**Mus musculus Kelch-like protein 11 (Klhl11) [Q8CE33]**

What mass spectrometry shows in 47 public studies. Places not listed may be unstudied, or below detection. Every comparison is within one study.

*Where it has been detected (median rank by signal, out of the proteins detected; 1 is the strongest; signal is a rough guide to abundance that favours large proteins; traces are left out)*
- activated CD4+ T cells	rank 2600 of 4800 (1 study)
- hippocampus	rank 3300 of 6800 (3 studies, 2300 to 5800)
- retina	rank 3600 of 7300 (3 studies, 1800 to 5100)
- posterior presomitic mesoderm	rank 3700 of 7400 (1 study)
- striatum	rank 3700 of 7200 (2 studies, 2400 to 4900)
- brain	rank 4000 of 8500 (4 studies, 3000 to 4600)
- mini-oocytes	rank 3500 of 6000 (1 study)
- naive CD4+ T cells	rank 3100 of 4500 (1 study)
- somites	rank 4100 of 7500 (1 study)
- cortical neurons	rank 3300 of 4900 (1 study)
- thalamus	rank 4500 of 8800 (1 study)
- ML-1 cells	rank 4100 of 7000 (1 study)
- anterior presomitic mesoderm	rank 4200 of 7500 (1 study)
- tenocytes	rank 3900 of 6200 (1 study)
- activated B cells	rank 4500 of 7800 (2 studies, 3100 to 5800)
- NIH-3T3 cells	rank 4200 of 6800 (1 study)
- testis	rank 5100 of 9600 (2 studies, 4800 to 5300)
- embryonic fibroblasts	rank 4400 of 7100 (2 studies, 4200 to 4500)
- embryonic stem cells	rank 4500 of 7200 (4 studies, 3900 to 5200)
- glomeruli	rank 5300 of 9700 (1 study)
- embryo head	rank 4700 of 7400 (1 study)
- cortical astrocytes	rank 4500 of 6500 (1 study)
- podocytes	rank 4900 of 7400 (1 study)
- cortex	rank 4600 of 6700 (1 study)
- MIN6 cells	rank 5200 of 8300 (1 study)
- B cells	rank 5000 of 7500 (1 study)
- Th2 cells	rank 4900 of 7200 (1 study)
- C2C12 cells	rank 4900 of 7200 (1 study)
- CD8+ T cells	rank 5100 of 7700 (1 study)
- hippocampal neurons	rank 5300 of 8000 (1 study)
- liver	rank 6400 of 11000 (1 study)
- primary neurons	rank 6000 of 9200 (1 study)
- kidney	rank 6600 of 11000 (1 study)

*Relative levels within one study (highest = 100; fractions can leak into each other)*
- brain 100, liver 60, kidney 54

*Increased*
- activated vs naive — primary B cells from mouse lymph nodes — quantified only in Activated control (n=3)
- CD3/CD28 activation for 24 h vs non-stimulated, empty vector — primary CD4+ T cells from mice transduced with an empty vector — 1.8× (n=4)
- CD3/CD28 activation for 48 h vs non-stimulated, empty vector — primary CD4+ T cells from mice transduced with an empty vector — 1.8× (n=4)
- CD3/CD28 stimulation for 48 h vs not stimulated, Foxk1 knockout — CD8+ T cells from wild-type mice — 2.3× (n=4)
- 96 h vs 0 h — mouse embryonic stem cell-derived gastruloids — quantified only in 96 h (n=3)
- 120 h vs 0 h — mouse embryonic stem cell-derived gastruloids — quantified only in 120 h (n=3)
- late 2-cell embryo vs late 1-cell embryo — mouse oocytes and preimplantation embryos — quantified only in late 2-cell (n=3)
- 4F mini-oocytes (day 21) vs in vivo fully grown oocytes — oocyte-like cells (mini-oocytes) induced in culture from mouse embryonic stem cells vs fully grown oocytes collected from ovaries of mice — 3.5× (n=3)
- 8F mini-oocytes (day 21) vs in vivo fully grown oocytes — oocyte-like cells (mini-oocytes) induced in culture from mouse embryonic stem cells vs fully grown oocytes collected from ovaries of mice — 2.4× (n=3)

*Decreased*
- homozygous N471D Washc5 knock-in vs wild type — brain of 25-month-old male mice — 3.3× (n=6)
- late 1-cell embryo vs MII oocyte — mouse oocytes and preimplantation embryos — quantified only in MII oocyte (n=3)
- IRE1 knockout vs wild type — murine T cells — 2.1× (n=3)

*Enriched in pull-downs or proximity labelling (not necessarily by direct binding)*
- FLAG-Eif4a2 PTC pull-down vs empty FLAG vector — anti-FLAG pull-downs from Eif4a2-knockout mouse embryonic stem cells — quantified only in Eif4a2 PTC (n=3)
- Homer1 intrabody-TurboID vs control TurboID — biotinylated proteins captured from hippocampal CA1 pyramidal neurons of mice — quantified only in Homer1-TurboID (n=4)

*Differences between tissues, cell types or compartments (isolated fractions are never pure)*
- kidney vs brain — Mus musculus — 1.9× lower (n=2)
- liver vs brain — Mus musculus — 1.7× lower (n=2)